# Proteasome subunit beta type-2 (Psmb2) in Mus musculus [Q9R1P3] (entries 1 to 235 of 471)

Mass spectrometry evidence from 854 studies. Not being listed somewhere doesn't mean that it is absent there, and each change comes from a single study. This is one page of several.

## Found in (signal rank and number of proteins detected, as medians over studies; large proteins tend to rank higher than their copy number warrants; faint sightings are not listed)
  granulosa cells — no. 74 of 3200 (1 study)
  embryonic cerebral cortex — no. 300 of 6200 (2 studies, 250 to 350)
  thymus — no. 350 of 7800 (3 studies, 210 to 480)
  hepatoma cells — no. 390 of 8600 (1 study)
  hippocampal neurons — no. 360 of 7300 (2 studies, 300 to 430)
  brain interstitial fluid — no. 97 of 510 (1 study)
  C2C12 myoblasts — no. 210 of 1700 (1 study)
  gastruloids — no. 360 of 5000 (1 study)
  primary neurons — no. 510 of 9200 (1 study)
  small cell lung cancer cells — no. 410 of 5700 (1 study)
  AML cells — no. 410 of 5600 (1 study)
  γδT17 cells — no. 430 of 6100 (1 study)
  peritoneal macrophages — no. 450 of 6800 (1 study)
  nucleus pulposus — no. 360 of 4300 (1 study)
  cortical cultures — no. 360 of 4200 (1 study)
  midbrain — no. 420 of 5100 (1 study)
  neuroblastoma tumor — no. 530 of 8200 (2 studies, 240 to 830)
  activated B cells — no. 520 of 7800 (2 studies, 470 to 570)
  BV-2 cells — no. 460 of 6000 (5 studies, 420 to 670)
  C2C12 cells — no. 480 of 6100 (2 studies, 320 to 630)
  alveolar macrophages — no. 390 of 4000 (1 study)
  bEnd.3 cells — no. 450 of 5300 (2 studies, 270 to 640)
  cortical cultures (Mus musculus with Human alphaherpesvirus 1) — no. 400 of 4100 (1 study)
  CD8+ T cells — no. 500 of 6500 (15 studies, middle half 390 to 810)
  CD4+ T cells — no. 490 of 6100 (9 studies, middle half 340 to 840)
  BMA3.1A7 cells — no. 470 of 5500 (1 study)
  sperm — no. 410 of 4200 (3 studies, 350 to 760)
  MH22a cells — no. 510 of 6300 (1 study)
  peripheral nerve — no. 350 of 2900 (1 study)
  somites — no. 560 of 7500 (1 study)
  jejunum — no. 480 of 5400 (3 studies, 240 to 570)
  neural progenitor cells — no. 440 of 4600 (2 studies, 400 to 490)
  Hoxb8 progenitor cells — no. 460 of 4800 (1 study)
  C2C12 myotubes — no. 410 of 3700 (4 studies, 140 to 720)
  anterior presomitic mesoderm — no. 580 of 7500 (1 study)
  fetal liver HSPCs — no. 410 of 3800 (1 study)
  spleen — no. 530 of 6100 (13 studies, middle half 450 to 800)
  gonadal adipose tissue — no. 540 of 6400 (1 study)
  pericytes — no. 480 of 5000 (1 study)
  blood progenitor cells — no. 620 of 8300 (1 study)
  RAW264.7 cells — no. 480 of 4900 (5 studies, 380 to 980)
  round spermatids — no. 540 of 6100 (2 studies, 290 to 790)
  T cells — no. 500 of 5100 (4 studies, 330 to 530)
  splenic red pulp macrophages — no. 570 of 6400 (1 study)
  marginal zone B cells — no. 500 of 4900 (1 study)
  Hepa 1-6 cells — no. 550 of 6100 (2 studies, 430 to 680)
  splenic marginal zone B cells — no. 500 of 4900 (1 study)
  GT1-7 cells — no. 440 of 3700 (1 study)
  subcutaneous white adipose tissue — no. 560 of 6100 (3 studies, 540 to 770)
  LM3 cells — no. 550 of 5800 (1 study)
  blood plasma — no. 210 of 840 (9 studies, middle half 130 to 460)
  mammary tumor cells — no. 390 of 2800 (2 studies, 310 to 460)
  forearm bone — no. 610 of 6400 (1 study)
  spinal cord macrophages — no. 700 of 8400 (1 study)
  cortical thymic epithelial cells — no. 420 of 2900 (1 study)
  spleen T cells — no. 450 of 3300 (1 study)
  ascites — no. 300 of 1500 (2 studies, 150 to 440)
  primary myoblasts — no. 550 of 5000 (2 studies, 240 to 870)
  head — no. 590 of 5800 (1 study)
  activated T cells — no. 370 of 2300 (1 study)
  oocytes and preimplantation embryos — no. 400 of 2600 (1 study)
  pluripotent stem cells — no. 660 of 7000 (1 study)
  IMG microglial cells — no. 700 of 7700 (2 studies, 500 to 890)
  calvarial osteoblasts — no. 550 of 4800 (1 study)
  posterior presomitic mesoderm — no. 680 of 7400 (1 study)
  pancreatic cancer cells — no. 670 of 7100 (1 study)
  Hoxb8-derived macrophages — no. 570 of 5100 (2 studies, 270 to 870)
  paw skin — no. 660 of 6900 (2 studies, 610 to 720)
  blood serum — no. 210 of 680 (4 studies, 170 to 670)
  calvaria — no. 550 of 4600 (1 study)
  Ba/F3 cells — no. 570 of 4900 (3 studies, 430 to 730)
  cytotoxic T cells — no. 660 of 6600 (5 studies, 580 to 780)
  retinal progenitor cells — no. 560 of 4700 (1 study)
  pancreatic epithelial cells — no. 600 of 5400 (1 study)
  ovary — no. 680 of 6900 (2 studies, 640 to 730)
  testis — no. 570 of 4800 (10 studies, middle half 340 to 930)
  T-cell blasts — no. 540 of 4100 (1 study)
  cortico-hippocampal neurons — no. 520 of 3800 (1 study)
  rectus femoris muscle — no. 440 of 2700 (1 study)
  glomeruli — no. 850 of 9700 (1 study)
  J774A.1 cells — no. 670 of 5900 (1 study)
  forepaw — no. 510 of 3500 (1 study)
  cultured microglia — no. 730 of 7000 (1 study)
  large intestine — no. 750 of 7300 (1 study)
  kidney glomerulus — no. 830 of 8800 (1 study)
  cardiac outflow tract — no. 700 of 6200 (1 study)
  iKras PDAC cells — no. 640 of 5100 (1 study)
  neocortex — no. 640 of 5100 (1 study)
  blood basophils — no. 540 of 3700 (1 study)
  back skin — no. 540 of 3600 (1 study)
  spermatocytes — no. 760 of 7000 (1 study)
  MEF cells — no. 660 of 5100 (1 study)
  AML12 cells — no. 590 of 4100 (3 studies, 580 to 1100)
  Neuro-2a cells — no. 680 of 5200 (4 studies, 250 to 1300)
  stomach — no. 820 of 7700 (3 studies, 450 to 1100)
  microglia — no. 700 of 5600 (10 studies, middle half 560 to 900)
  lens fiber cells — no. 450 of 2300 (1 study)
  bone marrow pro/pre-B cells — no. 610 of 4200 (1 study)
  embryo — no. 700 of 5400 (2 studies, 560 to 840)
  pancreatic cancer organoids — no. 680 of 5100 (1 study)
  bone marrow — no. 490 of 2600 (5 studies, 420 to 1100)
  tear fluid — no. 350 of 1300 (2 studies, 330 to 360)
  embryonic stem cells — no. 680 of 4900 (26 studies, middle half 520 to 910)
  preosteoclasts — no. 720 of 5600 (1 study)
  bone marrow-derived macrophages — no. 590 of 3600 (13 studies, middle half 420 to 730)
  NIH-3T3 cells — no. 630 of 4100 (10 studies, middle half 390 to 990)
  NSC-34 cells — no. 780 of 6300 (1 study)
  prostate — no. 550 of 3100 (2 studies, 500 to 610)
  hippocampal graft (Homo sapiens with Mus musculus) — no. 870 of 7600 (1 study)
  intestinal dendritic cells — no. 240 of 580 (1 study)
  embryonic fibroblasts — no. 700 of 4800 (26 studies, middle half 610 to 980)
  pelvis — no. 790 of 6100 (1 study)
  CT26 cells — no. 470 of 2100 (1 study)
  saliva — no. 530 of 2700 (1 study)
  lung — no. 730 of 5000 (22 studies, middle half 450 to 1200)
  cortical neurons — no. 720 of 4900 (9 studies, middle half 510 to 1100)
  dorsal root ganglion — no. 920 of 7900 (3 studies, 860 to 1800)
  lens — no. 570 of 3100 (2 studies, 490 to 660)
  pancreatic islets — no. 770 of 5500 (7 studies, 440 to 1800)
  adipose tissue — no. 840 of 6500 (1 study)
  osteoclasts — no. 610 of 3400 (1 study)
  natural killer cells — no. 710 of 4600 (2 studies, 300 to 1100)
  pancreas — no. 740 of 4800 (4 studies, 400 to 1200)
  germinal vesicle oocytes — no. 650 of 3800 (2 studies, 500 to 800)
  colon (Mus musculus with Citrobacter rodentium) — no. 730 of 4700 (1 study)
  activated splenocytes — no. 760 of 5000 (1 study)
  femur — no. 850 of 6200 (1 study)
  Hoxb8-derived neutrophils — no. 680 of 3900 (1 study)
  MutuDC cells — no. 880 of 6400 (1 study)
  late 2-cell embryo — no. 790 of 5200 (2 studies, 690 to 890)
  gonadal white adipocytes — no. 960 of 7600 (1 study)
  Pfa1 cells — no. 700 of 4100 (1 study)
  Pfa1 embryonic fibroblasts — no. 490 of 1900 (1 study)
  astrocytes — no. 930 of 6800 (2 studies, 840 to 1000)
  olfactory bulb — no. 680 of 3600 (3 studies, 440 to 1200)
  intestine — no. 880 of 6000 (4 studies, 310 to 1200)
  oocytes — no. 680 of 3600 (5 studies, 330 to 930)
  N9 microglia — no. 900 of 6300 (1 study)
  bone marrow-derived dendritic cells — no. 620 of 2900 (2 studies, 500 to 740)
  late 1-cell embryo — no. 840 of 5200 (2 studies, 690 to 980)
  corpus callosum — no. 830 of 5100 (2 studies, 780 to 870)
  3T3-L1 adipocytes — no. 630 of 3000 (1 study)
  splenic CD4+ T cells — no. 480 of 1700 (1 study)
  hematopoietic progenitor cells — no. 950 of 6600 (1 study)
  nucleus accumbens — no. 690 of 3400 (2 studies, 610 to 770)
  bone marrow monocytes — no. 760 of 4100 (1 study)
  naive CD8+ T cells — no. 810 of 4700 (2 studies, 700 to 920)
  pre-B cells — no. 650 of 3000 (2 studies, 640 to 660)
  blastocyst — no. 760 of 4200 (5 studies, 340 to 980)
  small intestine — no. 920 of 6000 (2 studies, 760 to 1100)
  brown adipose tissue — no. 800 of 4500 (10 studies, middle half 740 to 980)
  synovial fluid — no. 530 of 2000 (1 study)
  cardiomyocytes — no. 510 of 1800 (3 studies, 460 to 2600)
  cultured hippocampal neurons — no. 800 of 4400 (1 study)
  ileum — no. 960 of 6100 (1 study)
  liver — no. 850 of 4800 (91 studies, middle half 690 to 1100)
  epididymal white adipose tissue — no. 850 of 4800 (5 studies, 660 to 1300)
  kidney medullary cells — no. 800 of 4200 (1 study)
  CLU177 cells — no. 790 of 4100 (1 study)
  NCU10K cells — no. 740 of 3600 (1 study)
  spleen B cells — no. 950 of 5900 (2 studies, 650 to 1300)
  striatum — no. 870 of 4900 (10 studies, middle half 670 to 1000)
  tail tendon — no. 600 of 2300 (1 study)
  bone marrow neutrophils — no. 770 of 3700 (4 studies, 110 to 1300)
  frontal cortex — no. 820 of 4200 (3 studies, 720 to 1300)
  lung fibroblasts — no. 1100 of 7100 (1 study)
  mIMCD-3 cells — no. 900 of 5100 (2 studies, 710 to 1100)
  immortalized macrophages — no. 740 of 3400 (2 studies, 510 to 970)
  Y1 cells — no. 740 of 3400 (1 study)
  neural retina — no. 1000 of 6200 (2 studies, 520 to 1500)
  extensor digitorum longus muscle — no. 750 of 3400 (2 studies, 660 to 850)
  immortalized bone marrow-derived macrophages — no. 890 of 4800 (4 studies, 490 to 2400)
  bone marrow-derived macrophages (Mus musculus with Mycobacterium avium) — no. 600 of 2100 (1 study)
  gastrocnemius muscle — no. 720 of 3100 (6 studies, 480 to 2200)
  mast cells — no. 1100 of 6600 (1 study)
  RAW264.7 cells (Mus musculus with Streptococcus suis) — no. 700 of 2800 (1 study)
  bronchoalveolar lavage fluid — no. 580 of 1900 (2 studies, 70 to 1100)
  hypothalamus — no. 840 of 3900 (9 studies, middle half 560 to 1000)
  glomerulus — no. 960 of 5100 (4 studies, 400 to 1900)
  preCFU-E bone marrow progenitors — no. 890 of 4400 (1 study)
  skeletal muscle — no. 760 of 3300 (15 studies, middle half 570 to 1200)
  reprogrammed hepatocytes — no. 830 of 3800 (1 study)
  right ventricle — no. 930 of 4800 (4 studies, 520 to 1100)
  MII oocytes — no. 820 of 3800 (4 studies, 290 to 920)
  skin — no. 700 of 2700 (3 studies, 310 to 880)
  MPC3 cells — no. 680 of 2500 (1 study)
  leukemia stem cells — no. 1100 of 6100 (2 studies, 660 to 1400)
  subcutaneous adipose tissue — no. 1100 of 6200 (2 studies)
  peritoneal exudate cells — no. 940 of 4700 (1 study)
  preMegE bone marrow progenitors — no. 890 of 4200 (1 study)
  heart left ventricle — no. 890 of 4200 (5 studies, 640 to 2900)
  tibialis anterior muscle — no. 610 of 2000 (3 studies, 460 to 710)
  hippocampus — no. 890 of 4200 (44 studies, middle half 790 to 1300)
  cerebrospinal fluid — no. 610 of 1900 (3 studies, 180 to 1300)
  alveolar type 2 cells — no. 840 of 3700 (1 study)
  distal colon — no. 1100 of 6000 (1 study)
  lymph node fibroblastic reticular cells — no. 730 of 2800 (1 study)
  intestinal organoids — no. 940 of 4600 (3 studies, 620 to 1100)
  rod photoreceptors — no. 450 of 1100 (1 study)
  fibroblasts — no. 1100 of 6400 (2 studies, 1000 to 1200)
  bone marrow inflammatory monocytes — no. 1100 of 6700 (1 study)
  kidney — no. 1000 of 5100 (26 studies, middle half 850 to 1300)
  cortex — no. 700 of 2500 (5 studies, 260 to 1200)
  hippocampal slice culture — no. 590 of 1800 (1 study)
  neural stem cells — no. 840 of 3600 (4 studies, 620 to 950)
  left ventricle — no. 980 of 4800 (5 studies, 480 to 1100)
  sciatic nerve — no. 1100 of 5500 (6 studies, 320 to 1200)
  aortic root — no. 710 of 2400 (1 study)
  bone marrow-derived dendritic cells (Mus musculus with Murine coronavirus) — no. 740 of 2600 (1 study)
  proximal colon — no. 1100 of 5900 (1 study)
  cancer-associated fibroblasts — no. 1100 of 5500 (1 study)
  muscle stem cells — no. 1100 of 5900 (2 studies, 580 to 1700)
  retina — no. 820 of 3000 (14 studies, middle half 590 to 1000)
  morula — no. 840 of 3300 (3 studies, 360 to 910)
  heart infarct border zone — no. 800 of 2900 (1 study)
  monocytic MDSCs — no. 640 of 1900 (1 study)
  brain — no. 990 of 4400 (45 studies, middle half 540 to 1300)
  peritoneal mast cells — no. 1000 of 4700 (1 study)
  colon — no. 860 of 3300 (12 studies, middle half 760 to 1200)
  cerebral microvessels — no. 730 of 2300 (1 study)
  muscle satellite cells — no. 790 of 2700 (1 study)
  cortical astrocytes — no. 1200 of 6500 (1 study)
  left atrium — no. 1100 of 5300 (2 studies, 960 to 1300)
  triceps brachii muscle — no. 690 of 2000 (1 study)
  right atrium — no. 1100 of 5500 (2 studies, 1100 to 1200)
  macrophages — no. 1200 of 5500 (2 studies, 310 to 2000)
  medial prefrontal cortex — no. 760 of 2400 (1 study)
  cerebellum — no. 940 of 3600 (11 studies, middle half 850 to 1200)
  cortical neurons (Mus musculus with West Nile virus) — no. 1100 of 4800 (1 study)
  8-cell embryo — no. 760 of 2400 (3 studies, 760 to 890)
  aorta — no. 930 of 3600 (5 studies, 760 to 1500)
  prefrontal cortex — no. 1200 of 5600 (4 studies, 1100 to 1700)
  cerebral cortex — no. 1100 of 4500 (15 studies, middle half 720 to 1300)
  tendon — no. 860 of 3000 (2 studies, 590 to 1100)
  brainstem — no. 1100 of 5000 (2 studies, 980 to 1300)